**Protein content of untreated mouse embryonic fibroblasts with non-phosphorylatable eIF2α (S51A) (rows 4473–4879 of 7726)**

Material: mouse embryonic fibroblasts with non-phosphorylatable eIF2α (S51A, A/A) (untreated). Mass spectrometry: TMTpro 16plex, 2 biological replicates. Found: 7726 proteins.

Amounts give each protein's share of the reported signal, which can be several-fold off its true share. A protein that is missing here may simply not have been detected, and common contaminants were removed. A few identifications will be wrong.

rank	gene	name	abundance (ppm)
4473	Taf11	Transcription initiation factor TFIID subunit 11	34
4474	Hsdl1	Inactive hydroxysteroid dehydrogenase-like protein 1	34
4475	Pms1	PMS1 homolog 1, mismatch repair system component	33
4476	Mad2l1bp	MAD2L1-binding protein	33
4477	Smg7	Nonsense-mediated mRNA decay factor SMG7	33
4478	Tex264	Testis-expressed protein 264 homolog	33
4479	Gkap1	G kinase-anchoring protein 1	33
4480	1810009A15Rik	Uncharacterized protein C11orf98 homolog	33
4481	ND1	NADH-ubiquinone oxidoreductase chain 1	33
4482	Dpp8	Dipeptidyl peptidase 8	33
4483	Vamp3	Vesicle-associated membrane protein 3	33
4484	Dis3l	DIS3-like exonuclease 1	33
4485	Csad	Cysteine sulfinic acid decarboxylase	33
4486	Actr5	Actin-related protein 5	33
4487	Nid2	Nidogen-2	33
4488	Drap1	Dr1-associated corepressor	33
4489	Rex1bd	Required for excision 1-B domain-containing protein	33
4490	Copz2	Coatomer subunit zeta-2	33
4491	Tmem106b	Transmembrane protein 106B	33
4492	Uqcr10	Cytochrome b-c1 complex subunit 9	33
4493	Tbc1d10b	TBC1 domain family member 10B	33
4494	Tnip1	TNFAIP3-interacting protein 1	33
4495	Clp1	Polyribonucleotide 5'-hydroxyl-kinase Clp1	33
4496	Creb1	Cyclic AMP-responsive element-binding protein 1	33
4497	Timm10b	Mitochondrial import inner membrane translocase subunit Tim10 B	33
4498	Frmd4a	FERM domain-containing protein 4A	33
4499	Wdr89	WD repeat-containing protein 89	33
4500	Sco1	Protein SCO1 homolog, mitochondrial	33
4501	Armt1	Damage-control phosphatase ARMT1	33
4502	Irf9	Interferon regulatory factor 9	33
4503	Arhgap29	Rho GTPase-activating protein 29	33
4504	Ubac2	Ubiquitin-associated domain-containing protein 2	33
4505	Pak4	Serine/threonine-protein kinase PAK 4	33
4506	Uprt	Uracil phosphoribosyltransferase homolog	33
4507	Smpd2	Sphingomyelin phosphodiesterase 2	33
4508	Bola1	BolA-like protein 1	33
4509	Trappc1	Trafficking protein particle complex subunit 1	33
4510	Ormdl2	ORM1-like protein 2	33
4511	Oxa1l	Mitochondrial inner membrane protein OXA1L	33
4512	Q8BGC1	UPF0489 protein C5orf22 homolog	33
4513	Rsl24d1	Probable ribosome biogenesis protein RLP24	33
4514	Hdhd2	Haloacid dehalogenase-like hydrolase domain-containing protein 2	33
4515	Gatd1	Glutamine amidotransferase-like class 1 domain-containing protein 1	33
4516	Dennd2b	DENN domain-containing protein 2B	33
4517	Akt1s1	Proline-rich AKT1 substrate 1	33
4518	Scoc	Short coiled-coil protein	33
4519	Mau2	MAU2 chromatid cohesion factor homolog	33
4520	Lrp6	Low-density lipoprotein receptor-related protein 6	33
4521	Selenoi	Ethanolaminephosphotransferase 1	33
4522	Mt2	Metallothionein-2	33
4523	Cd151	CD151 antigen	33
4524	Spg21	Maspardin	33
4525	Rnpc3	RNA-binding region-containing protein 3	33
4526	Becn1	Beclin-1	33
4527	Arb2a	Cotranscriptional regulator ARB2A	33
4528	Med7	Mediator of RNA polymerase II transcription subunit 7	33
4529	Cyb5a	Cytochrome b5	33
4530	Iqcb1	IQ calmodulin-binding motif-containing protein 1	33
4531	Hddc2	5'-deoxynucleotidase HDDC2	33
4532	Cdkn2aipnl	CDKN2AIP N-terminal-like protein	32
4533	Ncoa2	Nuclear receptor coactivator 2	32
4534	Slc4a2	Anion exchange protein 2	32
4535	Guk1	Guanylate kinase	32
4536	Rad54l2	Helicase ARIP4	32
4537	Jak2	Tyrosine-protein kinase JAK2	32
4538	Coq9	Ubiquinone biosynthesis protein COQ9, mitochondrial	32
4539	Clec16a	Protein CLEC16A	32
4540	Serf2/Serf1	Small EDRK-rich factor 2	32
4541	1810030O07Rik	Uncharacterized protein CXorf38 homolog	32
4542	Riok3	Serine/threonine-protein kinase RIO3	32
4543	Cdk2ap1/Cdk2ap2	Cyclin-dependent kinase 2-associated protein 1	32
4544	Vipas39	Spermatogenesis-defective protein 39 homolog	32
4545	Pam16	Mitochondrial import inner membrane translocase subunit TIM16	32
4546	Gon4l	GON-4-like protein	32
4547	Ctu1	Cytoplasmic tRNA 2-thiolation protein 1	32
4548	Arglu1	Arginine and glutamate rich 1	32
4549	Gcfc2	Intron Large complex component GCFC2	32
4550	Pank2	Pantothenate kinase 2, mitochondrial	32
4551	Sin3b	Paired amphipathic helix protein Sin3b	32
4552	Dennd6a	Protein DENND6A	32
4553	Clybl	Citramalyl-CoA lyase, mitochondrial	32
4554	Carnmt1	Carnosine N-methyltransferase	32
4555	Mcc	Mutated in colorectal cancers	32
4556	Cwf19l2	CWF19-like protein 2	32
4557	Paox	Peroxisomal N(1)-acetyl-spermine/spermidine oxidase	32
4558	Ttc17	Tetratricopeptide repeat protein 17	32
4559	Ergic2	Endoplasmic reticulum-Golgi intermediate compartment protein 2	32
4560	Gltp	Glycolipid transfer protein	32
4561	Cdh13	Cadherin-13	32
4562	Shroom4	Protein Shroom4	32
4563	Mrps6	Small ribosomal subunit protein bS6m	32
4564	Cdr2	Cerebellar degeneration-related protein 2	32
4565	Grpel2	GrpE protein homolog 2, mitochondrial	32
4566	Arln	Sarcoplasmic/endoplasmic reticulum calcium ATPase regulator ARLN	32
4567	Fam76a	Protein FAM76A	32
4568	Ankib1	Ankyrin repeat and IBR domain-containing protein 1	32
4569	Ankrd11	Ankyrin repeat domain-containing protein 11	32
4570	Armh3	Armadillo-like helical domain-containing protein 3	32
4571	Cdc42bpa	Serine/threonine-protein kinase MRCK alpha	32
4572	Ilvbl	2-hydroxyacyl-CoA lyase 2	32
4573	Pcbp4	Poly(rC)-binding protein 4	32
4574	Pms2	Mismatch repair endonuclease PMS2	32
4575	Stbd1	Starch-binding domain-containing protein 1	32
4576	Arid4a	AT-rich interactive domain-containing protein 4A	31
4577	Mrps25	Small ribosomal subunit protein mS25	31
4578	Eya3	Protein phosphatase EYA3	31
4579	Rab9a	Ras-related protein Rab-9A	31
4580	Coa6	Cytochrome c oxidase assembly factor 6 homolog	31
4581	Fanca	Fanconi anemia group A protein homolog	31
4582	Ska1	SKA complex subunit 1	31
4583	Ca5b	Carbonic anhydrase 5B, mitochondrial	31
4584	Pacc1	Proton-activated chloride channel	31
4585	Fcgrt	IgG receptor FcRn large subunit p51	31
4586	Samd1	Sterile alpha motif domain-containing protein 1	31
4587	Clk3	Dual specificity protein kinase CLK3	31
4588	Rell1	RELT-like protein 1	31
4589	Abhd10	Palmitoyl-protein thioesterase ABHD10, mitochondrial	31
4590	D17H6S56E-5	DNA segment, Chr 17, human D6S56E 5	31
4591	Ubap1	Ubiquitin-associated protein 1	31
4592	Eif4e2	Eukaryotic translation initiation factor 4E type 2	31
4593	Atg2a	Autophagy-related protein 2 homolog A	31
4594	Lin54	Protein lin-54 homolog	31
4595	Ppp2r3a	3222402P14Rik protein	31
4596	Dhcr24	Delta(24)-sterol reductase	31
4597	Tnfrsf10b	Tumor necrosis factor receptor superfamily member 10B	31
4598	Max	Protein max	31
4599	Nol3	Nucleolar protein 3	31
4600	Usp32	Ubiquitin carboxyl-terminal hydrolase 32	31
4601	Dhrs7b	Dehydrogenase/reductase SDR family member 7B	31
4602	Ppp1r12b	Protein phosphatase 1 regulatory subunit 12B	31
4603	E2f4	Transcription factor E2F4	31
4604	Dennd5a	DENN domain-containing protein 5A	31
4605	Cep192	Centrosomal protein 192	31
4606	Kif18a	Kinesin-like protein KIF18A	31
4607	Cr1l	Complement component receptor 1-like protein	31
4608	Bcl7c	B-cell CLL/lymphoma 7 protein family member C	31
4609	Dph6	Diphthine--ammonia ligase	31
4610	Bsdc1	BSD domain-containing protein 1	31
4611	Rpp38	Ribonuclease P protein subunit p38	31
4612	Q8K039	Uncharacterized protein KIAA1143 homolog	31
4613	Mmgt1	ER membrane protein complex subunit 5	31
4614	Vamp4	Vesicle-associated membrane protein 4	31
4615	Bub1	Mitotic checkpoint serine/threonine-protein kinase BUB1	31
4616	Gmeb1	Glucocorticoid modulatory element-binding protein 1	31
4617	Aff4	AF4/FMR2 family member 4	31
4618	Pdrg1	p53 and DNA damage-regulated protein 1	31
4619	Lclat1	Lysocardiolipin acyltransferase 1	31
4620	Asf1a	Histone chaperone ASF1A	31
4621	Samd4b	Protein Smaug homolog 2	31
4622	Zrsr2	U2 small nuclear ribonucleoprotein auxiliary factor 35 kDa subunit-related protein 2	31
4623	Nsmce3	Non-structural maintenance of chromosomes element 3 homolog	31
4624	Atp7a	Copper-transporting ATPase 1	31
4625	Ppox	Protoporphyrinogen oxidase	31
4626	Smarcal1	SWI/SNF-related matrix-associated actin-dependent regulator of chromatin subfamily A-like protein 1	31
4627	Scrn3	Secernin-3	30
4628	Bcs1l	Mitochondrial chaperone BCS1	30
4629	Wbp2	WW domain-binding protein 2	30
4630	Mrps26	Small ribosomal subunit protein mS26	30
4631	Fam120c	Constitutive coactivator of PPAR-gamma-like protein 2	30
4632	Itgb3	Integrin beta-3	30
4633	Mrpl4	Large ribosomal subunit protein uL4m	30
4634	Crip1	Cysteine-rich protein 1	30
4635	Naa30	N-alpha-acetyltransferase 30	30
4636	Bud13	BUD13 homolog	30
4637	Faim	Fas apoptotic inhibitory molecule 1	30
4638	Alg1	Chitobiosyldiphosphodolichol beta-mannosyltransferase	30
4639	Zbed6	Zinc finger BED domain-containing protein 6	30
4640	Pole3	DNA polymerase epsilon subunit 3	30
4641	Stk38l	Serine/threonine-protein kinase 38-like	30
4642	Maob	Amine oxidase [flavin-containing] B	30
4643	Dysf	Dysferlin	30
4644	Polrmt	DNA-directed RNA polymerase, mitochondrial	30
4645	Lrch1	Leucine-rich repeat and calponin homology domain-containing protein 1	30
4646	Afap1l2	Actin filament-associated protein 1-like 2	30
4647	Ifi211	Interferon-activable protein 211	30
4648	Casp2	Caspase-2	30
4649	Plgrkt	Plasminogen receptor (KT)	30
4650	Rars2	Probable arginine--tRNA ligase, mitochondrial	30
4651	Ndufs7	NADH dehydrogenase [ubiquinone] iron-sulfur protein 7, mitochondrial	30
4652	Itpr2	Inositol 1,4,5-trisphosphate-gated calcium channel ITPR2	30
4653	Rtkn	Rhotekin	30
4654	Zfp91	E3 ubiquitin-protein ligase ZFP91	30
4655	Cbx4	E3 SUMO-protein ligase CBX4	30
4656	Trim59	Tripartite motif-containing protein 59	30
4657	Itpr1	Inositol 1,4,5-trisphosphate-gated calcium channel ITPR1	30
4658	Trim12c	Uncharacterized protein	30
4659	Cdk8	Cyclin-dependent kinase 8	30
4660	Mtcl1	Microtubule cross-linking factor 1	30
4661	Twnk	Twinkle mtDNA helicase	30
4662	Vars2	Valine--tRNA ligase, mitochondrial	30
4663	Cnot6	CCR4-NOT transcription complex subunit 6	30
4664	Tfe3/Mitf	Transcription factor E3	30
4665	Uckl1	Uridine-cytidine kinase-like 1	30
4666	Casp8ap2	CASP8-associated protein 2	30
4667	Blm	RecQ-like DNA helicase BLM	30
4668	Akt2	RAC-beta serine/threonine-protein kinase	30
4669	Polr3g	DNA-directed RNA polymerase III subunit RPC7	30
4670	Rpgrip1l	Protein fantom	30
4671	Rnaset2b/Rnaset2a	Ribonuclease T2-B	30
4672	Flvcr1	Choline/ethanolamine transporter FLVCR1	30
4673	Utp23	rRNA-processing protein UTP23 homolog	30
4674	Fbxo3	F-box only protein 3	30
4675	Unc5b	Netrin receptor UNC5B	30
4676	Nectin2	Ig-like domain-containing protein	30
4677	Ranbp6	Ran-binding protein 6	30
4678	Mrpl57	Large ribosomal subunit protein mL63	30
4679	Pla2g15	Lysosomal phospholipase A and acyltransferase	30
4680	Mroh1	Maestro heat-like repeat-containing protein family member 1	30
4681	Dgke	Diacylglycerol kinase epsilon	30
4682	Ino80	Chromatin-remodeling ATPase INO80	30
4683	Ndufaf5	Arginine-hydroxylase NDUFAF5, mitochondrial	30
4684	Mrpl20	Large ribosomal subunit protein bL20m	30
4685	Them6	Protein THEM6	29
4686	Mmp2	72 kDa type IV collagenase	29
4687	Nipsnap3b	Protein NipSnap homolog 3B	29
4688	Cuedc2	CUE domain-containing protein 2	29
4689	Supt20h	Transcription factor SPT20 homolog	29
4690	Ibtk	Inhibitor of Bruton tyrosine kinase	29
4691	Kat14	Cysteine-rich protein 2-binding protein	29
4692	Eif1a	Eukaryotic translation initiation factor 1A	29
4693	Sike1	Suppressor of IKBKE 1	29
4694	Msra	Mitochondrial peptide methionine sulfoxide reductase	29
4695	Dlc1	Rho GTPase-activating protein 7	29
4696	Mtmr1	Phosphatidylinositol-3-phosphate phosphatase MTMR1	29
4697	Ppp1r13b	Apoptosis-stimulating of p53 protein 1	29
4698	Gli3	Transcriptional activator GLI3	29
4699	Dsn1	Kinetochore-associated protein DSN1 homolog	29
4700	Dctn6	Dynactin subunit 6	29
4701	Nelfa	Negative elongation factor A	29
4702	Baiap2l1	BAR/IMD domain-containing adapter protein 2-like 1	29
4703	Cnep1r1	Nuclear envelope phosphatase-regulatory subunit 1	29
4704	Tubgcp6	Gamma-tubulin complex component 6	29
4705	Nek1	Serine/threonine-protein kinase Nek1	29
4706	Usp33	Ubiquitin carboxyl-terminal hydrolase 33	29
4707	Col6a2	Collagen alpha-2(VI) chain	29
4708	Pgs1	CDP-diacylglycerol--glycerol-3-phosphate 3-phosphatidyltransferase, mitochondrial	29
4709	Znf706	Zinc finger protein 706	29
4710	Tmem132a	Transmembrane protein 132A	29
4711	Lsm1	U6 snRNA-associated Sm-like protein LSm1	29
4712	Gga2	ADP-ribosylation factor-binding protein GGA2	29
4713	Mpc2	Mitochondrial pyruvate carrier 2	29
4714	Cep135	Centrosomal protein of 135 kDa	29
4715	Arhgef11	Rho guanine nucleotide exchange factor 11	29
4716	Mrps28	Small ribosomal subunit protein bS1m	29
4717	Uimc1	BRCA1-A complex subunit RAP80	29
4718	Diablo	Diablo IAP-binding mitochondrial protein	29
4719	Scly	Selenocysteine lyase	29
4720	Gorab	RAB6-interacting golgin	29
4721	Fam136a	Protein FAM136A	29
4722	Sypl1	Synaptophysin-like protein 1	29
4723	Ift25	Intraflagellar transport protein 25 homolog	29
4724	Armc1	Armadillo repeat-containing protein 1	29
4725	Pou2f1	POU domain, class 2, transcription factor 1	29
4726	Cenph	Centromere protein H	29
4727	Cryab	Alpha-crystallin B chain	29
4728	Ddx11	ATP-dependent DNA helicase DDX11	29
4729	Mtrr	Methionine synthase reductase	29
4730	Pak3	Serine/threonine-protein kinase PAK 3	29
4731	Xylb	Xylulose kinase	29
4732	Dym	Dymeclin	28
4733	Twsg1	Twisted gastrulation protein homolog 1	28
4734	Trim26	Tripartite motif-containing protein 26	28
4735	Mrpl43	Large ribosomal subunit protein mL43	28
4736	Aldh6a1	Methylmalonate-semialdehyde/malonate-semialdehyde dehydrogenase [acylating], mitochondrial	28
4737	Smcr8	Guanine nucleotide exchange protein SMCR8	28
4738	Nfil3	Nuclear factor interleukin-3-regulated protein	28
4739	Cth	Cystathionine gamma-lyase	28
4740	Abhd16a	Phosphatidylserine lipase ABHD16A	28
4741	Inip	SOSS complex subunit C	28
4742	Gpr107	Protein GPR107	28
4743	Otud6b	Deubiquitinase OTUD6B	28
4744	Ppp2r5a	Serine/threonine-protein phosphatase 2A 56 kDa regulatory subunit alpha isoform	28
4745	Adgre5	Adhesion G protein-coupled receptor E5	28
4746	Tmem126a	Transmembrane protein 126A	28
4747	Cox6a1	Cytochrome c oxidase subunit 6A1, mitochondrial	28
4748	Pcdh18	Protocadherin 18	28
4749	Ap4b1	AP-4 complex subunit beta-1	28
4750	Agfg2	Arf-GAP domain and FG repeat-containing protein 2	28
4751	Crat	Carnitine O-acetyltransferase	28
4752	Isoc2a	Isochorismatase domain-containing protein 2A	28
4753	Hltf	Helicase-like transcription factor	28
4754	Aagab	Alpha- and gamma-adaptin-binding protein p34	28
4755	Rrp36	Ribosomal RNA processing protein 36 homolog	28
4756	Gm20431	Predicted gene 20431	28
4757	Iscu	Iron-sulfur cluster assembly enzyme ISCU	28
4758	Rsrc1	Serine/Arginine-related protein 53	28
4759	Egln1	Egl nine homolog 1	28
4760	Epn3	Epsin-3	28
4761	Ralbp1	RalA-binding protein 1	28
4762	Rtn3	Reticulon-3	28
4763	Apaf1	Apoptotic protease-activating factor 1	28
4764	Dhx40	Probable ATP-dependent RNA helicase DHX40	28
4765	Hdac3	Histone deacetylase 3	28
4766	Dus1l	tRNA-dihydrouridine(16/17) synthase [NAD(P)(+)]-like	28
4767	Aasdhppt	L-aminoadipate-semialdehyde dehydrogenase-phosphopantetheinyl transferase	28
4768	Nacad	NAC-alpha domain-containing protein 1	28
4769	Mcur1	Mitochondrial calcium uniporter regulator 1	28
4770	Commd7	COMM domain-containing protein 7	28
4771	Ldlrap1	Low density lipoprotein receptor adapter protein 1	28
4772	Gas1	Growth arrest-specific protein 1	28
4773	Bcl10	B-cell lymphoma/leukemia 10	28
4774	Rab8a	Ras-related protein Rab-8A	28
4775	Col3a1	Collagen alpha-1(III) chain	28
4776	Chtf8	Chromosome transmission fidelity protein 8 homolog	28
4777	Angptl2	Angiopoietin-related protein 2	28
4778	Ndufa2	NADH dehydrogenase [ubiquinone] 1 alpha subcomplex subunit 2	28
4779	Tbc1d25	TBC1 domain family member 25	28
4780	Tep1	Telomerase protein component 1	28
4781	Q80X32	UPF0461 protein C5orf24 homolog	28
4782	Babam1	BRISC and BRCA1-A complex member 1	28
4783	Eif5a2	Eukaryotic translation initiation factor 5A-2	27
4784	Znhit2	Zinc finger HIT domain-containing protein 2	27
4785	Mms22l	Protein MMS22-like	27
4786	Coa5	Cytochrome c oxidase assembly factor 5	27
4787	Rraga/Rragb	Ras-related GTP-binding protein A	27
4788	Lrrk1	Leucine-rich repeat serine/threonine-protein kinase 1	27
4789	Yju2	Splicing factor YJU2	27
4790	Mospd2	Motile sperm domain-containing protein 2	27
4791	Dip2a	Disco-interacting protein 2 homolog A	27
4792	Sco2	Protein SCO2 homolog, mitochondrial	27
4793	Acot8	Acyl-coenzyme A thioesterase 8	27
4794	Selenot	Thioredoxin reductase-like selenoprotein T	27
4795	Ptx3	Pentraxin-related protein PTX3	27
4796	Prorsd1	Prolyl-tRNA synthetase associated domain-containing protein 1	27
4797	Gamt	Guanidinoacetate N-methyltransferase	27
4798	Cdkal1	Threonylcarbamoyladenosine tRNA methylthiotransferase	27
4799	Dipk2a	Divergent protein kinase domain 2A	27
4800	Pfkfb4	6-phosphofructo-2-kinase/fructose-2,6-bisphosphatase 4	27
4801	Extl3	Exostosin-like 3	27
4802	Coasy	Bifunctional coenzyme A synthase	27
4803	Des	Desmin	27
4804	Synj2	Synaptojanin-2	27
4805	Cars2	Probable cysteine--tRNA ligase, mitochondrial	27
4806	Snx8	Sorting nexin-8	27
4807	Lats1	Serine/threonine-protein kinase LATS1	27
4808	R3hcc1	R3H and coiled-coil domain-containing protein 1	27
4809	Tead3	Transcriptional enhancer factor TEF-5	27
4810	Aspm	Abnormal spindle-like microcephaly-associated protein homolog	27
4811	Nek3	Serine/threonine-protein kinase Nek3	27
4812	Tmem59	Transmembrane protein 59	27
4813	Zfp36l2	mRNA decay activator protein ZFP36L2	27
4814	Vasn	Vasorin	27
4815	Spty2d1	Protein SPT2 homolog	27
4816	Baz2b	Bromodomain adjacent to zinc finger domain protein 2B	27
4817	Fxyd5	FXYD domain-containing ion transport regulator 5	27
4818	Nsmaf	Protein FAN	27
4819	Gpalpp1	GPALPP motifs-containing protein 1	27
4820	Rab3a	Ras-related protein Rab-3A	27
4821	Irs2	Insulin receptor substrate 2	27
4822	Rnf25	E3 ubiquitin-protein ligase RNF25	27
4823	Lgals3bp	Galectin-3-binding protein	27
4824	Mical2	[F-actin]-monooxygenase MICAL2	27
4825	Mtmr9	Myotubularin-related protein 9	27
4826	Mbd1	Methyl-CpG-binding domain protein 1	27
4827	Cnn1	Calponin-1	27
4828	Nit1	Deaminated glutathione amidase	27
4829	Polr2l	DNA-directed RNA polymerases I, II, and III subunit RPABC5	27
4830	Ifi44	Interferon-induced protein 44	27
4831	Arrb2	Beta-arrestin-2	27
4832	Vamp8	Vesicle-associated membrane protein 8	27
4833	Gatb	Glutamyl-tRNA(Gln) amidotransferase subunit B, mitochondrial	27
4834	Nexn	Nexilin alpha	27
4835	Med29	Mediator of RNA polymerase II transcription subunit 29	27
4836	Nadk	NAD kinase	27
4837	Aldh4a1	Delta-1-pyrroline-5-carboxylate dehydrogenase, mitochondrial	27
4838	Mrpl30	Large ribosomal subunit protein uL30m	27
4839	Wipf2	WAS/WASL-interacting protein family member 2	27
4840	Lcmt1	Leucine carboxyl methyltransferase 1	27
4841	Mapkapk5	MAP kinase-activated protein kinase 5	27
4842	Ube2g2	Ubiquitin-conjugating enzyme E2 G2	26
4843	Fkbpl	FK506-binding protein-like	26
4844	Cog8	Conserved oligomeric Golgi complex subunit 8	26
4845	Npat	Protein NPAT	26
4846	Exog	Nuclease EXOG, mitochondrial	26
4847	Cdc42ep1	CDC42 effector protein 1	26
4848	Ercc4	DNA repair endonuclease XPF	26
4849	Desi1	Desumoylating isopeptidase 1	26
4850	Chkb	Choline/ethanolamine kinase	26
4851	Troap	Tastin	26
4852	Mrpl40	Large ribosomal subunit protein mL40	26
4853	Afg2b	AAA+ ATPase domain-containing protein	26
4854	Taf6l	TAF6-like RNA polymerase II p300/CBP-associated factor-associated factor 65 kDa subunit 6L	26
4855	Zbtb11	Zinc finger and BTB domain-containing protein 11	26
4856	Nsl1	NSL1, MIS12 kinetochore complex component	26
4857	Klhl26	Kelch-like protein 26	26
4858	Bckdha	2-oxoisovalerate dehydrogenase subunit alpha, mitochondrial	26
4859	Slc2a1	Solute carrier family 2, facilitated glucose transporter member 1	26
4860	Rabac1	Prenylated Rab acceptor protein 1	26
4861	Cnot6l	CCR4-NOT transcription complex subunit 6-like	26
4862	Rpp25l	Ribonuclease P protein subunit p25-like protein	26
4863	Rpf1	Ribosome production factor 1	26
4864	Znf521	Zinc finger protein 521	26
4865	Alkbh3	Alpha-ketoglutarate-dependent dioxygenase alkB homolog 3	26
4866	Q91WD4	UPF0415 protein C7orf25 homolog	26
4867	Pdp1	[Pyruvate dehydrogenase [acetyl-transferring]]-phosphatase 1, mitochondrial	26
4868	Pex3	Peroxisomal biogenesis factor 3	26
4869	Wdr45	WD repeat domain phosphoinositide-interacting protein 4	26
4870	Gigyf1	GRB10-interacting GYF protein 1	26
4871	Gemin6	Gem-associated protein 6	26
4872	Xaf1	XIAP-associated factor 1	26
4873	Cdt1	DNA replication factor Cdt1	26
4874	Krit1	Krev interaction trapped protein 1	26
4875	Rnf6	E3 ubiquitin-protein ligase RNF6	26
4876	Snf8	Vacuolar-sorting protein SNF8	26
4877	Kdsr	3-ketodihydrosphingosine reductase	26
4878	Taf5l	TAF5-like RNA polymerase II p300/CBP-associated factor-associated factor 65 kDa subunit 5L	26
4879	Polk	DNA polymerase kappa	26